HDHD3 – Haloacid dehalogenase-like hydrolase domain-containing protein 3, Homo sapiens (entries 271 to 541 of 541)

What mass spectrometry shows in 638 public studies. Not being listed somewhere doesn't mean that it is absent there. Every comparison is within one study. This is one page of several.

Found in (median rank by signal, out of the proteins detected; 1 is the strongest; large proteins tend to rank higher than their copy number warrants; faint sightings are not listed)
• KYSE-270 cells — no. 3700 of 8300 (1 study)
• LS174T cells — no. 3200 of 6000 (1 study)
• pericytes (Homo sapiens with Severe acute respiratory syndrome coronavirus 2) — no. 3300 of 6500 (1 study)
• A549-ACE2 cells (Homo sapiens with Severe acute respiratory syndrome coronavirus 2) — no. 3100 of 5700 (1 study)
• A549 cells (Homo sapiens with Influenza A virus) — no. 3500 of 7100 (4 studies, 2900 to 3800)
• THP-1 macrophages — no. 3100 of 5500 (2 studies, 2500 to 3600)
• differentiated neural progenitor cells — no. 3200 of 5900 (1 study)
• bronchial epithelial cells — no. 2800 of 4600 (2 studies, 2400 to 3300)
• OV81.2 cells — no. 3600 of 7200 (1 study)
• blastocyst — no. 3200 of 5800 (1 study)
• OECM-1 cells — no. 3400 of 6700 (1 study)
• induced neurons — no. 3700 of 7600 (3 studies, 2800 to 4000)
• A2780 cells — no. 3300 of 6100 (2 studies, 3200 to 3400)
• bronchial epithelial cells (Homo sapiens with Severe acute respiratory syndrome-related coronavirus) — no. 3100 of 5400 (1 study)
• Burkitt lymphoma tumor — no. 3000 of 4900 (1 study)
• stem cell-derived cardiomyocyte aggregates — no. 2700 of 4000 (1 study)
• SK-OV-3 cells — no. 3000 of 4900 (1 study)
• PC-3 cells — no. 3700 of 7500 (5 studies, 1900 to 5600)
• SNU-C5 cells — no. 3800 of 8000 (1 study)
• keratinocytes — no. 2900 of 4600 (2 studies, 2500 to 3300)
• iPSC-derived cardiac cells — no. 3600 of 6800 (1 study)
• SW480 cells — no. 3700 of 7400 (6 studies, 1600 to 5000)
• H460 cells — no. 3500 of 6500 (1 study)
• D283 Med cells — no. 4200 of 9600 (1 study)
• prefrontal cortex — no. 3100 of 5100 (2 studies, 1000 to 5100)
• Ramos cells — no. 3500 of 6700 (2 studies, 3200 to 3900)
• HEK293T cells — no. 3500 of 6300 (19 studies, middle half 2600 to 4100)
• H4 cells — no. 3100 of 5100 (1 study)
• peripheral blood AML blasts — no. 3300 of 5500 (1 study)
• neural progenitor cells — no. 3300 of 5700 (1 study)
• MIA PaCa-2 cells — no. 3900 of 7700 (2 studies, 3700 to 4000)
• lymphoma cell lines — no. 4200 of 9100 (1 study)
• Panc 10.05 cells — no. 3300 of 5500 (1 study)
• KURAMOCHI cells — no. 3200 of 5100 (1 study)
• testis — no. 3400 of 5700 (1 study)
• OVSAHO cells — no. 3100 of 5000 (1 study)
• Jurkat cells — no. 3800 of 7500 (8 studies, middle half 3500 to 4100)
• N/TERT-1 keratinocytes — no. 3700 of 6900 (1 study)
• HCT116 cells — no. 3600 of 6700 (17 studies, middle half 2700 to 4500)
• low-grade serous ovarian carcinoma cell lines — no. 3300 of 5500 (1 study)
• TT cells — no. 4000 of 8100 (1 study)
• HEL cells — no. 3300 of 5500 (1 study)
• Flp-In 293 cells — no. 3900 of 7700 (1 study)
• KM12 cells — no. 3000 of 4300 (1 study)
• retinal pigment epithelium — no. 3800 of 7100 (1 study)
• cerebral organoids — no. 3700 of 6600 (2 studies, 3400 to 4000)
• monocyte-derived macrophages — no. 3500 of 5800 (4 studies, 2400 to 4000)
• 1321N1 cells — no. 4800 of 11000 (1 study)
• prostate cancer cells — no. 3900 of 7100 (3 studies, 900 to 3900)
• metastatic pancreatic ductal adenocarcinoma tumor — no. 3900 of 7000 (1 study)
• bronchial epithelial cells (Homo sapiens with Severe acute respiratory syndrome coronavirus 2) — no. 3400 of 5400 (1 study)
• IGROV1 cells — no. 3400 of 5200 (1 study)
• A549 cells (Homo sapiens with Influenza B virus) — no. 3500 of 5300 (1 study)
• KCNR cells — no. 4500 of 8700 (1 study)
• GAMG cells — no. 4000 of 7000 (2 studies, 3900 to 4100)
• NCI-H1975 cells — no. 4300 of 7900 (1 study)
• fibroblasts — no. 4200 of 7600 (1 study)
• UT-7 cells — no. 3700 of 5900 (1 study)
• SU.86.86 cells — no. 4300 of 7900 (1 study)
• valve interstitial cells — no. 4200 of 7600 (1 study)
• NT2-D1 cells — no. 3400 of 5000 (1 study)
• MCF10A cells — no. 4000 of 6800 (4 studies, 1800 to 4200)
• CD4+ CAR-T cells — no. 3500 of 5100 (1 study)
• embryoid bodies — no. 4800 of 9500 (1 study)
• A549 cells (Homo sapiens with Simian adenovirus Y25 with Severe acute respiratory syndrome coronavirus 2) — no. 3900 of 6400 (1 study)
• T cells — no. 3500 of 5100 (1 study)
• synovial fibroblasts — no. 3800 of 6000 (1 study)
• astrocytes (Homo sapiens with Human immunodeficiency virus 1 with Severe acute respiratory syndrome coronavirus 2) — no. 3700 of 5600 (1 study)
• SK-MEL-2 cells — no. 4500 of 8000 (1 study)
• kidney tubular epithelial cells — no. 4800 of 9200 (1 study)
• LP-1 cells — no. 4500 of 8100 (1 study)
• astrocytes (Homo sapiens with Severe acute respiratory syndrome coronavirus 2) — no. 3800 of 5600 (1 study)
• A549-hACE2 cells — no. 4100 of 6700 (1 study)
• SW620 cells — no. 4200 of 6800 (3 studies, 3800 to 5000)
• SUM159PT cells — no. 4000 of 6400 (2 studies, 3400 to 4700)
• SCaBER cells — no. 3700 of 5400 (1 study)
• DU145 cells — no. 4000 of 6200 (2 studies, 3900 to 4100)
• SNU-423 cells — no. 4200 of 6600 (1 study)
• 293T cells — no. 4500 of 7600 (1 study)
• CD4+ T cells — no. 4600 of 7700 (2 studies, 4200 to 5000)
• A549-hACE2 cells (Homo sapiens with Severe acute respiratory syndrome coronavirus 2) — no. 4300 of 6700 (1 study)
• 293T cells (Homo sapiens with Severe acute respiratory syndrome coronavirus 2) — no. 4600 of 7600 (1 study)
• BE(2)-C cells — no. 4500 of 7400 (1 study)
• bone marrow mesenchymal stromal cells — no. 4100 of 5800 (1 study)
• T-ALL cells — no. 4600 of 7500 (1 study)
• H1299 cells — no. 4600 of 7500 (2 studies, 3800 to 5400)
• iPSC-derived dopaminergic neurons — no. 5000 of 8800 (1 study)
• CD8+ CAR-T cells — no. 4200 of 6400 (1 study)
• OCI-Ly1 cells — no. 4700 of 7900 (1 study)
• NCI-H1568 cells — no. 4500 of 7200 (1 study)
• MEL202 R625G-DEG cells — no. 4800 of 7900 (1 study)
• induced pluripotent stem cells — no. 4800 of 7900 (9 studies, middle half 4100 to 5400)
• hESC-derived organoids — no. 4600 of 7200 (1 study)
• synovial membrane — no. 4500 of 7000 (1 study)
• T-REx-293 cells — no. 5100 of 8900 (1 study)
• SH-SY5Y cells — no. 4900 of 8100 (6 studies, 2700 to 6100)
• PSN1 cells — no. 5100 of 8900 (1 study)
• HAP1 cells — no. 4800 of 7600 (3 studies, 4400 to 5200)
• K029A cells — no. 4600 of 6600 (1 study)
• placenta barrier model — no. 4800 of 7200 (1 study)
• Ishikawa cells — no. 4700 of 6800 (1 study)
• NCI-H660 cells — no. 5500 of 9500 (1 study)
• dermal fibroblasts — no. 4700 of 6700 (2 studies, 3500 to 5900)
• fibroblasts (Homo sapiens with Human betaherpesvirus 5) — no. 4700 of 6900 (1 study)
• mesangial cells — no. 4700 of 6800 (1 study)
• thoracic aorta — no. 4700 of 6800 (1 study)
• SaOS-2 cells — no. 4800 of 7000 (1 study)
• Mast97 cells — no. 5500 of 8700 (1 study)
• PANC-1 cells — no. 5400 of 8500 (2 studies, 5000 to 5800)
• embryonic stem cells — no. 5300 of 8000 (2 studies, 4200 to 6300)
• endothelial colony forming cells — no. 5400 of 8300 (1 study)
• LM2 cells — no. 5100 of 7400 (1 study)
• RC-K8 cells — no. 5300 of 7800 (1 study)
• SK-N-BE(2) cells — no. 5200 of 7600 (1 study)
• MAST109 cells — no. 5600 of 8700 (1 study)
• HMy2.C1R cells — no. 5300 of 7700 (1 study)
• COR-L24 cells — no. 5600 of 8500 (1 study)
• SK-MEL-147 cells — no. 5400 of 8000 (1 study)
• ARPE-19 cells — no. 5500 of 8300 (1 study)
• HMC3 cells — no. 5500 of 8200 (1 study)
• A375 cells — no. 5700 of 8600 (2 studies, 5100 to 6200)
• trophectoderm-like cells — no. 5800 of 8600 (1 study)
• iPSC-derived neural cells — no. 5800 of 8300 (1 study)
• foreskin fibroblasts — no. 6000 of 8800 (1 study)

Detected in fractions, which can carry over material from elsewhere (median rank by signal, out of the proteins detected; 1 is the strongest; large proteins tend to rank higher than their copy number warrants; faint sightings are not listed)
• K562 cells, mitochondria — no. 350 of 3100 (1 study)
• liver, low-speed pellet — no. 510 of 3600 (1 study)
• HEK293T cells, mitochondria — no. 690 of 2800 (3 studies, 640 to 780)
• HEK293 cells, mitochondria — no. 1200 of 5600 (4 studies, 510 to 1900)
• MDA-MB-231 cells, membranes — no. 1200 of 4300 (1 study)
• HCT116 cells, nucleus — no. 1300 of 4700 (1 study)
• LAPC-4 cells, extracellular vesicles — no. 1700 of 5600 (1 study)

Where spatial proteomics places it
• mitochondrion — NCI-H2009 cells, Flp-In 293 cells, MRC-5 cells, fibroblasts, liver, HEK293 cells, SGBS adipocytes, THP-1 cells, A549 cells

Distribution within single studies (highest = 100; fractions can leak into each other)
• large intestine cancer cell lines 100, breast cancer cell lines 74, biliary tract cancer cell lines 72, pancreas cancer cell lines 70, down to soft tissue cancer cell lines 35
• HCC2157 cells 100, HCC1937 cells 93, HCC1599 cells 90, SUM185PE cells 81, down to MDA-MB-453 cells 51
• hepatocytes 100, hepatic stellate cells 3, Kupffer cells 1, liver sinusoidal endothelial cells 1
• SET-2 cells 100, HEL92.1.7 cells 93, UT-7 cells 62, ML-2 cells 48, down to U-937 cells 11
• G-361 cells 100, SH-4 cells 43, A375 cells 20, SK-MEL-1 cells 16, down to SK-MEL-3 cells 1
• KYSE-270 cells 100, TT cells 89, SU.86.86 cells 73, COR-L24 cells 43
• CAL-33 cells 100, HEK293T cells 87, Jurkat cells 67, SK-N-AS cells 44
• HuH-6 cells 100, HuH-1 cells 98, PLC/PRF/5 cells 84, Hep3B cells 71, down to HLF cells 6
• MCF7 cells 100, NCI-H1975 cells 51, SK-MEL-2 cells 46, Jurkat cells 45, down to LPS141 cells 16
• AsPC-1 cells 100, Panc 10.05 cells 30, PANC-1 cells 15, HPAC cells 10, down to SW1990 cells 6
• LNCaP cells 100, RKO cells 73, HepG2 cells 56, Jurkat cells 42, down to U2OS cells 2
• Huh-6 cells 100, HuH-1 cells 98, PLC/PRF/5 cells 83, Hep3B cells 71, down to PH5CH-LTm cells 6
• CaOV3 cells 100, SK-OV-3 cells 89, NIH:OVCAR-3 cells 80, KURAMOCHI cells 62, down to ES-2 cells 20
• gastric tumor tissue 100, gastric tumor stroma 15, gastric tumor tissue immune cells 14
• fractions of neural stem cells: cytosol 100, whole 96, nucleus 37
• K562 cells 100, MOLM-16 cells 87, NOMO-1 cells 39
• fractions of MDA-MB-231 cells: motile vesicles 100, blebbisomes 52, large extracellular vesicles 27, small extracellular vesicles 25

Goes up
• day 13 vs day 7 of culture, cells from healthy lungs, in primary human alveolar type 2 epithelial cells cultured in decellularized human lung slices (newly synthesized proteins): 2.7x (n=5)
• directed maturation protocol vs serum-free protocol, in human pluripotent stem cell-derived cardiac organoids: 1.9x (n=4)
• differentiated cells vs stem cells, in differentiated epithelial cells of human colon organoids grown in vitro vs stem cells of human colon organoids grown in vitro: 1.6x (n=3)
• cortical organoids (IDMA medium) vs undifferentiated iPSCs, in 10-week cortical organoids differentiated from human induced pluripotent stem cells vs human induced pluripotent stem cells (UCLiOO017-A-1 line): 2.2x (n=3)
• cortical organoids (BrainPhys medium) vs undifferentiated iPSCs, in 10-week cortical organoids differentiated from human induced pluripotent stem cells vs human induced pluripotent stem cells (UCLiOO017-A-1 line): 4x (n=3)
• covalent PIN1 inhibitor CL41 vs DMSO, in cultured human cells: 1.3x (n=2)
• STM METTL3 inhibitor vs DMSO, in secreted proteins in conditioned medium of cultured human cells: 1.4x (n=4)
• STM METTL3 inhibitor vs DMSO, in cultured human cells: 2x (n=4)
• 14 days of differentiation (PBS) vs undifferentiated, in human neural stem cells differentiated in culture for 14 days vs human neural stem cells in culture: 1.6x (n=3)
• rosiglitazone vs solvent control, in adipocytes differentiated in culture from stromal vascular fraction cells of human subcutaneous adipose tissue: 1.9x (n=7)
• AAV5 triple transfection (72 h) vs mock transfection, in human FreeStyle 293-F (HEK293) suspension cells: 1.7x (n=3)
• hypoxia (1% O2, 1 week) vs normoxia (21% O2), in human HEK293 wild-type cells: 1.9x (n=3)
• cPDS vs untreated, in human HEK293T cells: 1.6x (n=5)
• HCMV infection (72 h) vs mock, in ZAP knockout cells, in human HFF-1 foreskin fibroblasts: quantified only in KO HCMV 72h (n=4)
• venetoclax-azacitidine resistant subline vs parental, in human HL-60 acute myeloid leukemia cells: quantified only in resistant (n=4)
• narciclasine (24 h) vs DMSO, in human HMC3 microglial cells: 2.1x (n=3)
• Torin2 (24 h) vs DMSO, in human HMC3 microglial cells: 2.5x (n=3)
• PHD2 and GSTP1 double knockout vs control, in human HT29 colorectal cancer cells: 2x (n=3)
• serum starvation (0.01% FBS, 1 day) vs complete medium, in proliferative early-passage human IMR90 lung fibroblasts: 1.8x (n=3)
• induced hepatocytes vs iPSCs, both control, in induced hepatocytes differentiated from human iPSCs in culture vs human induced pluripotent stem cells: 13x (n=5)
• Ngn2-induced neurons (18 days) vs hiPSCs, in human hiPSC-derived Ngn2-induced neurons vs human hiPSCs: 3x (n=2)
• day 1 vs day 0 of neuronal differentiation, in H9 human embryonic stem cells differentiating into induced neurons by NGN2 induction: 1.4x (n=2)
• day 2 vs day 0 of neuronal differentiation, in H9 human embryonic stem cells differentiating into induced neurons by NGN2 induction: 1.6x (n=2)
• day 4 vs day 0 of neuronal differentiation, in H9 human embryonic stem cells differentiating into induced neurons by NGN2 induction: 1.3x (n=2)
• ATG12 knockout vs wild type, in day-12 induced neurons derived from human H9 embryonic stem cells: 1.4x (n=3)
• day 14 of neuronal induction vs undifferentiated iPSCs, in human iPSC-derived cells carrying doxycycline-inducible NGN2, cultured feeder-free: 1.6x (n=3)
• day 60 vs day 5 of maturation, wild type, in human iPSC-derived cardiomyocytes: 11x (n=3)
• day 60 vs day 5 of maturation, cTnC D65A mutant, in human iPSC-derived cardiomyocytes: 4.5x (n=3)
• day 17 of differentiation vs day 0, in human induced pluripotent stem cells differentiated into keratinocytes in culture: 5x (n=5)
• day 10 of neuronal differentiation vs undifferentiated iPSCs, in human KOLF2.1J iPSCs differentiated into neurons in culture: 1.6x (n=5)
• day 14 of neuronal differentiation vs undifferentiated iPSCs, in human KOLF2.1J iPSCs differentiated into neurons in culture: 2.1x (n=5)
• day 21 of neuronal differentiation vs undifferentiated iPSCs, in human KOLF2.1J iPSCs differentiated into neurons in culture: 2.5x (n=5)
• day 28 of neuronal differentiation vs undifferentiated iPSCs, in human KOLF2.1J iPSCs differentiated into neurons in culture: 2.4x (n=5)
• day 4 of differentiation vs day 0 iPSCs, in human Ff-I01 iPSCs differentiated into hepatocyte-like cells in 2D culture: 1.4x (n=2)
• day 7 of differentiation vs day 0 iPSCs, in human Ff-I01 iPSCs differentiated into hepatocyte-like cells in 2D culture: 2.5x (n=3)
• day 9 of differentiation vs day 0 iPSCs, in human Ff-I01 iPSCs differentiated into hepatocyte-like cells in 2D culture: 3.2x (n=3)
• day 11 of differentiation vs day 0 iPSCs, in human Ff-I01 iPSCs differentiated into hepatocyte-like cells in 2D culture: 7.3x (n=3); this study has 3 more such comparisons
• apical-out suspension culture vs Matrigel culture, both in differentiation medium for 6 days, in human jejunal enteroids derived from adult stem cells: 2.7x (n=4)
• hepatocellular carcinoma vs intrahepatic cholangiocarcinoma on normal liver, in fresh-frozen tumour tissue from patients with liver or bile duct cancers: 4x (n=6)
• LNCaP prostate cancer cells vs benign RWPE-1 cells, both in MEM, in human LNCaP prostate cancer cells vs human RWPE-1 benign prostate epithelial cells: 1.6x (n=3)
• tamoxifen-resistant (TAMR) vs parental, both serum-starved and unstimulated, in human MCF7 breast cancer cells: 1.7x (n=3)
• tamoxifen-resistant (TAMR) cells with 4-hydroxytamoxifen vs parental cells in normal medium, in human MCF7 breast cancer cells: 1.8x (n=3)
• palbociclib (7 days) vs DMSO, in serum-containing medium, in human MDA-MB-231 breast cancer cells: 1.6x (n=2)
• palbociclib (7 days) vs DMSO, serum-free medium for the last 24 h, in human MDA-MB-231 breast cancer cells: 1.5x (n=3)
• formalin-fixed paraffin-embedded vs fresh frozen preservation, in WHO grade I meningioma tumour tissue from patients: 1.6x (n=8)
• doxycycline-induced EWSR1-FLI1 knockdown vs untreated, in human MHH-ES-1 Ewing sarcoma cells with doxycycline-inducible EWSR1-FLI1 shRNA: 1.9x (n=3)
• E14 (1 µM, 18 h) vs DMSO, in human MM.1S multiple myeloma cells: 1.9x (n=4)
• doxycycline-induced CDS2 knockout vs DMSO vehicle, in human OMM2.5 uveal melanoma cells expressing Cas9 with a doxycycline-inducible CDS2 sgRNA: 1.6x (n=3)
• RMC-7977 (168 h) vs DMSO, in human PANC-1 pancreatic cancer cells: 1.7x (n=3)
• day 59 duct-like organoids vs day 13 pancreatic progenitors, in pancreatic cells differentiated in vitro from human embryonic stem cell line HUES8: 2.4x (n=3)
• 5 uM brequinar (24 h) vs DMSO, in human PaTu-8902 pancreatic cancer cells: 1.4x (n=3)
• 500 nM brequinar (7 days) vs DMSO, in human PaTu-8902 pancreatic cancer cells: 1.6x (n=3)
• 5 uM brequinar (7 days) vs DMSO, in human PaTu-8902 pancreatic cancer cells: 1.9x (n=3)
• 5 uM brequinar (24 h) vs DMSO, in human PaTu-8988T pancreatic cancer cells: 1.4x (n=3)
• ZNF217 knockout vs wild type, in human RC-K8 lymphoma cell clones: 1.4x (n=4)
• day 8 vs day 0 of neuronal induction, 2D culture, in human ReNcell neural stem cells differentiated into neurons: 1.9x (n=2)
• day 18 vs day 0 of neuronal induction, 2D culture, in human ReNcell neural stem cells differentiated into neurons: 2.6x (n=2)
• day 3 vs day 0 of neuronal induction, 3D culture, in human ReNcell neural stem cells differentiated into neurons: 1.6x (n=2)
• day 8 vs day 0 of neuronal induction, 3D culture, in human ReNcell neural stem cells differentiated into neurons: 1.3x (n=2)
• day 18 vs day 0 of neuronal induction, 3D culture, in human ReNcell neural stem cells differentiated into neurons: 1.7x (n=2)
• differentiated vs undifferentiated, wild type, in human SH-SY5Y neuroblastoma cells: 3.1x (n=3)
• retinoic acid then retinoic acid plus TPA in 10% FBS for 6 days vs undifferentiated, in human SH-SY5Y neuroblastoma cells: 2.3x (n=3)
• retinoic acid in 3% FBS for 6 days vs undifferentiated, in human SH-SY5Y neuroblastoma cells: 1.8x (n=3)
• retinoic acid then retinoic acid plus TPA in 3% FBS for 6 days vs undifferentiated, in human SH-SY5Y neuroblastoma cells: 1.7x (n=3)
• differentiation for 10 days vs undifferentiated, wild type, in human SH-SY5Y neuroblastoma cells: 3x (n=3)
• 10-fold excess cysteine vs complete medium (24 h), in human SKBR3 cells: 1.6x (n=3)
• DOT1L inhibitor plus EZH2 inhibitor vs DMSO, in human SU-DHL-6 diffuse large B cell lymphoma cells: 1.6x (n=4)
• hypoxia vs normoxia, both at pH 6.4, in human SW1222 colorectal cancer cells: 1.5x (n=3)
• MVA infection (12 h) vs mock-infected (12 h), in PMA-differentiated human THP-1 macrophages: 1.5x (n=2)
• MVA infection with cytosine arabinoside (12 h) vs mock-infected (12 h), in PMA-differentiated human THP-1 macrophages: 1.5x (n=2)
• TA shRNA knockdown vs wild type (10 days), in human WaGa Merkel cell carcinoma cells: 1.9x (n=3)
• aging vs control, in human WI-38 fibroblast cells: 1.5x

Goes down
• CR-1-31-B (10 nM, 36 h) vs DMSO, in human A375 melanoma cells: 2.1x (n=4)
• BRAF-inhibitor-resistant A375R vs parental A375, both DMSO-treated, in BRAF-inhibitor-resistant human A375R melanoma cells selected with PLX4032 vs human A375 melanoma cells: 1.8x (n=4)
• 3D culture vs 2D culture, in human C3A hepatocellular carcinoma cells: 1.9x (n=3)
• colorectal cancer vs adenoma, in colorectal carcinoma tissue vs colorectal adenoma tissue: 1.7x (n=30)
• toxic epidermal necrolysis vs healthy skin, in pan-cytokeratin-positive keratinocytes laser-microdissected from FFPE skin biopsies of people: 1.6x (n=5)
• HNF4A DNA-binding domain deletion vs wild type, at day 9, in hepatic progenitor cells (day 9 of differentiation) derived from human embryonic stem cells: 3.4x (n=4)
• HNF4A DNA-binding domain deletion vs wild type, at day 16, in immature hepatocytes (day 16 of differentiation) derived from human embryonic stem cells: 4.1x (n=4)
• 50 µM mitragynine (24 h) vs DMSO vehicle, in human HT-29 colorectal adenocarcinoma cells: 1.8x (n=5)
• lesional vs non-lesional skin of psoriasis patients, in laser-microdissected inner epidermis (excluding stratum corneum) of human skin biopsies: 1.7x (n=8)
• lesional psoriasis skin vs healthy control skin, in laser-microdissected inner epidermis (excluding stratum corneum) of human skin biopsies: 1.8x (n=8)
• passage 0 vs day 17 of differentiation, in human induced pluripotent stem cells differentiated into keratinocytes in culture: 2.9x (n=5)
• chronic BRAF-inhibitor resistant vs parental, both DMSO-treated, in human K029A melanoma cells: 11x (n=3)
• PUM2 siRNA vs non-targeting siRNA, in human KGN granulosa tumor cells: 1.5x (n=3)
• chromophobe renal cell carcinoma tumour vs adjacent healthy kidney tissue, in adjacent non-tumour kidney tissue from patients with chromophobe renal cell carcinoma: 4.6x (n=10)
• day 34 vs day 22 of differentiation, in kidney organoids differentiated from human induced pluripotent stem cells: 2.1x (n=3)
• hepatocellular carcinoma tumor vs adjacent non-tumor tissue, in liver tissue from patients with hepatocellular carcinoma: 1.8x (n=124)
• lymphocyte-rich hepatocellular carcinoma vs adjacent normal tissue, in formalin-fixed paraffin-embedded liver tissue from patients with hepatocellular carcinoma: 1.7x (n=13)
• severe alcohol-related hepatitis vs healthy liver, in RIPA-soluble protein fraction of human liver tissue: 2.3x (n=11)
• severe alcohol-related hepatitis vs alcohol-related cirrhosis, in RIPA-soluble protein fraction of human liver tissue: 1.6x (n=12)
• pancreatoblastoma vs normal, in formalin-fixed paraffin-embedded pancreas tissue from people: 2.1x (n=9)
• pancreatoblastoma vs acinar cell carcinoma, in formalin-fixed paraffin-embedded pancreas tissue from people: 2.4x (n=10)
• PC3 prostate cancer cells vs benign RWPE-1 cells, both in MEM, in human PC3 prostate cancer cells vs human RWPE-1 benign prostate epithelial cells: 1.6x (n=3)
• cisplatin-induced drug-resistant cells vs parental, in single human PC3 prostate cancer cells: 1.7x (n=72)
• 48 h after enzymatic dissociation vs undissociated monolayer, in human induced pluripotent stem cell-derived retinal pigment epithelium monolayers: 1.4x (n=3)
• 500 nM decitabine vs untreated, in human SKOV3-IP1 ovarian cancer cells: 1.7x (n=3)
• synovial sarcoma vs undifferentiated pleomorphic sarcoma, in formalin-fixed paraffin-embedded soft tissue sarcoma tumours from patients: 1.7x (n=8)

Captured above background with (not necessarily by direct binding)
• SH-SZT2 pull-down (starved) vs SH-GFP pull-down, in anti-Strep pull-downs from human HEK293 Flp-In T-REx cells inducibly expressing SH-tagged bait: quantified only in SZT2 starved (n=6)
• GlcNAz labeling vs no GlcNAz, in GlcNAz click-chemistry pull-downs from human HEK293T cells: 16x (n=3)
• WEL028 (1 µM, 48 h) probe pull-down vs DMSO vehicle, FES S700C knock-in, in WEL028 probe streptavidin pull-downs from human HL-60 cells differentiated towards macrophages with PMA (16 nM, 48 h): quantified only in S700C WEL028 (n=3)

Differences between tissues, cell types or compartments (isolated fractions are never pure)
• primary adipocytes vs stromal vascular fraction, in Homo sapiens: 1.8x higher (n=7)
• membrane/organelle fraction vs cytosol, resting cells, in Homo sapiens CD4+ T cells: 2.5x higher (n=3)
• tumor cell regions vs cancer-associated fibroblast regions, in Homo sapiens: 6.5x higher (n=3)
• nuclear fraction vs cytoplasmic fraction, in Homo sapiens HEK293F cells: quantified only in cytoplasm input (n=4)
• hepatic stellate cells vs hepatocytes, in Homo sapiens: 33x lower (n=3)
• HepG2 cells vs PH5CH hepatocytes, in Homo sapiens: 4.6x higher (n=3)
• HLE cells vs PH5CH hepatocytes, in Homo sapiens: 2x lower (n=3)
• KURAMOCHI vs CAOV3 cells, in Homo sapiens: 1.5x lower (n=6)
• liver sinusoidal endothelial cells vs hepatocytes, in Homo sapiens: 670x lower (n=3)
• MoVes vs small EVs, in extracellular vesicles from human MDA-MB-231 breast cancer cells: 4.2x higher (n=3)
• nucleus vs whole cell input, in human neural stem cells: 2.6x lower (n=4)
• nucleus vs cytosol, in human neural stem cells: 2.7x lower (n=4)
• hSYN1::dTomato+ neurons vs SOX2::EGFP+ progenitors at day 40, in Homo sapiens: 1.4x higher (n=3)
• hSYN1::dTomato+ neurons vs SOX2::EGFP+ progenitors at day 60, in Homo sapiens: 1.9x higher (n=3)
• hSYN1::dTomato+ neurons vs SOX2::EGFP+ progenitors at day 90, in Homo sapiens: 2x higher (n=3)
• hSYN1::dTomato+ neurons vs SOX2::EGFP+ progenitors at day 120, in Homo sapiens: 1.7x higher (n=3)
• islets vs exocrine tissue, non-pregnant, in Homo sapiens: 1.5x lower (n=6)
• stroma vs tumor epithelium, in Homo sapiens: 2.8x lower (n=15)
• PC3 vs 22RV1 cells, both vehicle controls in full medium, in Homo sapiens: 2.4x lower (n=2)
• type II vs type I fibers, before training, in Homo sapiens skeletal muscle: 1.6x higher (n=12)
• type II vs type I fibers, before training, in Homo sapiens skeletal muscle: 2.5x higher (n=12)